**Phosphoserine phosphatase (serB), Pseudomonas putida**

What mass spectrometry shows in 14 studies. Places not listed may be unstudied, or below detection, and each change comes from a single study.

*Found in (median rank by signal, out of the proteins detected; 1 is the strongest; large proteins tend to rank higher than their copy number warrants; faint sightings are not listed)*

cultured cells; rank 440 of 2000 (14 studies, middle half 320 to 560)

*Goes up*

Pseudomonas putida KT2440 strain HGL0500 cultured in M9 glucose medium; isoprenol vs no isoprenol: 1.5x (n=3)

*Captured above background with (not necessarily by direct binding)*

Pseudomonas putida KT2440 cells labeled in situ and enriched on streptavidin; PQQ2 probe vs native PQQ: 3x (n=4)
Pseudomonas putida KT2440 cells labeled in situ and enriched on streptavidin; PQQ6 probe vs native PQQ: 2.6x (n=4)
Pseudomonas putida KT2440 cells labeled in situ and enriched on streptavidin; PQQ8 probe vs native PQQ: 2.7x (n=4)
Pseudomonas putida KT2440 cells labeled in situ and enriched on streptavidin; PQQ4 probe vs native PQQ: 3.1x (n=4)